== SULT2A1 (Sulfotransferase 2A1) in Homo sapiens [Q06520] ==

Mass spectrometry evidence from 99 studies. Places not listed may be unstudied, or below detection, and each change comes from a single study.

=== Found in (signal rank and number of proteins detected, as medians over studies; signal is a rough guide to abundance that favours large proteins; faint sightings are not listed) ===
adrenal medulla [rank 55 of 2400 (1 study)]
liver [rank 99 of 4700 (21 studies, middle half 68 to 230)]
jejunal enterocytes [rank 160 of 6200 (1 study)]
hepatocytes [rank 140 of 3500 (7 studies, 96 to 320)]
primary hepatocytes [rank 180 of 4900 (3 studies, 66 to 180)]
adrenal gland [rank 220 of 6300 (3 studies, 110 to 260)]
HepaRG cells [rank 140 of 2200 (3 studies, 120 to 320)]
hepatocyte spheroids [rank 190 of 3200 (3 studies, 130 to 190)]
C3A cells [rank 200 of 3400 (1 study)]
jejunal mucosa [rank 300 of 6400 (1 study)]
bile [rank 180 of 2000 (2 studies, 160 to 190)]
HepAD38 cells [rank 300 of 4400 (1 study)]
metastatic pancreatic ductal adenocarcinoma tumor [rank 420 of 7000 (1 study)]
liver microtissues [rank 220 of 1300 (1 study)]
HepG2 cells [rank 530 of 6000 (20 studies, middle half 340 to 850)]
liver perfusate [rank 91 of 170 (1 study)]
liver spheroids [rank 490 of 3700 (2 studies, 190 to 790)]
blood [rank 260 of 950 (1 study)]
duodenum [rank 330 of 1500 (1 study)]
small intestine epithelium [rank 300 of 890 (1 study)]
VL-17A cells [rank 970 of 6100 (1 study)]
choroid plexus organoids [rank 1100 of 6300 (1 study)]
liver metastasis [rank 1200 of 7000 (1 study)]
ileum [rank 870 of 3500 (1 study)]
intestine [rank 740 of 2200 (1 study)]
Huh7 cells [rank 1700 of 8200 (5 studies, 780 to 3300)]
Huh-7 Lunet cells [rank 1300 of 2700 (1 study)]
bile duct [rank 1800 of 4600 (1 study)]
amniotic fluid [rank 1200 of 1700 (2 studies, 1100 to 1200)]
Caco-2 cells [rank 1500 of 2800 (3 studies, 630 to 1900)]
Huh7 cells (Homo sapiens with SARS coronavirus) [rank 2800 of 6500 (1 study)]
heart left ventricle [rank 2700 of 5500 (1 study)]
Huh7 cells (Homo sapiens with Severe acute respiratory syndrome coronavirus 2) [rank 3300 of 7600 (1 study)]
Caco-2 cells (Homo sapiens with Severe acute respiratory syndrome coronavirus 2) [rank 2800 of 5100 (2 studies, 2700 to 2900)]
Huh7 cells (Homo sapiens with MERS coronavirus) [rank 3300 of 6900 (1 study)]
patient-derived tumoroids [rank 3500 of 6600 (1 study)]
esophagus [rank 3900 of 6000 (1 study)]
293T cells [rank 4800 of 7600 (1 study)]
293T cells (Homo sapiens with Severe acute respiratory syndrome coronavirus 2) [rank 4800 of 7600 (1 study)]
intestinal organoid monolayers (Homo sapiens with microbial community) [rank 4400 of 6300 (1 study)]

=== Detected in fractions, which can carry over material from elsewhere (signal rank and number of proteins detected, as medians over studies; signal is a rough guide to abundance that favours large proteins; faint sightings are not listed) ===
liver, S9 fraction [rank 33 of 850 (1 study)]
MIHA cells, extracellular vesicles [rank 83 of 1800 (1 study)]
amniotic fluid, extracellular vesicles [rank 370 of 4100 (2 studies, 240 to 510)]
primary hepatocytes, culture medium [rank 180 of 870 (1 study)]
liver, low-speed pellet [rank 400 of 3600 (1 study)]
HepaRG cells, culture medium [rank 190 of 640 (1 study)]
liver, RIPA-insoluble fraction [rank 330 of 1600 (1 study)]
liver, RIPA-soluble fraction [rank 410 of 2200 (1 study)]
liver, microsomes [rank 690 of 3800 (1 study)]

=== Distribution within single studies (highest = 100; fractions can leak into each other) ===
HepG2 cells 100, Huh7 cells 33, Hep3B cells 19, HuH-1 cells 16, down to HuH-6 cells 16
HepG2 cells 100, RKO cells 1, HEK293 cells 1, GAMG cells 1, down to A549 cells 1
HepG2 cells 100, Huh7 cells 33, Hep3B cells 20, HuH-1 cells 17, down to Huh-6 cells 16

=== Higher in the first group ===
adrenal gland tissue from children | adrenocortical tumour vs normal adrenal tissue | 2.5x (n=32)
3D spheroids of primary human hepatocytes | serum-free substitute vs fetal bovine serum at seeding, 3 weeks culture | 1.7x (n=4)
human Ff-I01 iPSCs differentiated into hepatocyte-like cells in 2D culture | day 13 of differentiation vs day 0 iPSCs | 2x (n=3)
human Ff-I01 iPSCs differentiated into hepatocyte-like cells in 2D culture | day 17 of differentiation vs day 0 iPSCs | 26x (n=2)
human Ff-I01 iPSCs differentiated into hepatocyte-like cells in 2D culture | day 21 of differentiation vs day 0 iPSCs | 50x (n=3)
human jejunal enteroids derived from adult stem cells | basal-out suspension culture vs Matrigel culture, both in differentiation medium for 6 days | 13x (n=4)
human jejunal enteroids derived from adult stem cells | apical-out suspension culture vs Matrigel culture, both in differentiation medium for 6 days | 290x (n=4)
fresh-frozen tumour tissue from patients with liver or bile duct cancers | hepatocellular carcinoma vs intrahepatic cholangiocarcinoma on normal liver | 21x (n=6)

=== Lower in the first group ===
human C3A hepatocellular carcinoma cells | 3D culture vs 2D culture | 1.7x (n=3)
human HEK293T cells | miR-34a vs negative control siRNA | 1.3x (n=5)
differentiated human HepaRG hepatocyte-like cells | middle-dose deoxynivalenol vs DMSO vehicle | 2.4x (n=4)
differentiated human HepaRG hepatocyte-like cells | high-dose deoxynivalenol vs DMSO vehicle | 5.4x (n=4)
human HepG2 cells | PRMT6 knockout vs none, both in JMJD5 knockout cells | 1.5x (n=3)
ileal biopsies from patients with Crohn's disease | ulcer edge vs paired non-involved tissue | 3.8x (n=8)
intestinal biopsies (ileum or colon) from newly diagnosed, treatment-naive patients and healthy controls | Crohn's disease vs healthy control | 1.5x (n=67)
liver tissue from patients with hepatocellular carcinoma | hepatocellular carcinoma tumor vs adjacent non-tumor tissue | 3.5x (n=124)
liver tissue of hepatocellular carcinoma patients | hepatocellular carcinoma tumor vs matched adjacent non-tumor tissue | 2x (n=8)
formalin-fixed paraffin-embedded liver tissue from patients with hepatocellular carcinoma | lymphocyte-rich hepatocellular carcinoma vs adjacent normal tissue | 2.2x (n=13)
immune cell-depleted cell pellets (tumor, hepatocyte and stromal cells) from liver tissue of patients with hepatocellular carcinoma | hepatocellular carcinoma tumor vs adjacent non-tumorous liver | 2.2x (n=29)
RIPA-soluble protein fraction of human liver tissue | severe alcohol-related hepatitis vs healthy liver | 7.6x (n=11)
RIPA-soluble protein fraction of human liver tissue | severe alcohol-related hepatitis vs alcohol-related cirrhosis | 2.8x (n=12)
RIPA-insoluble protein fraction of human liver tissue | severe alcohol-related hepatitis vs healthy liver | 3.5x (n=11)
RIPA-insoluble protein fraction of human liver tissue | severe alcohol-related hepatitis vs alcohol-related cirrhosis | 2.3x (n=11)
laser-microdissected cells from formalin-fixed prostate tissue of a patient with signet ring cell carcinoma | signet ring carcinoma cells vs non-cancerous epithelial cells | 4.6x (n=3)

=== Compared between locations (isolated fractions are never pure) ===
Homo sapiens | hepatic stellate cells vs hepatocytes | quantified only in Hepatocytes (n=3)
Homo sapiens | Huh-7 Lunet hepatoma cells vs HEK293 cells | quantified only in Huh-7 Lunet (n=4)
Homo sapiens | liver sinusoidal endothelial cells vs hepatocytes | quantified only in Hepatocytes (n=3)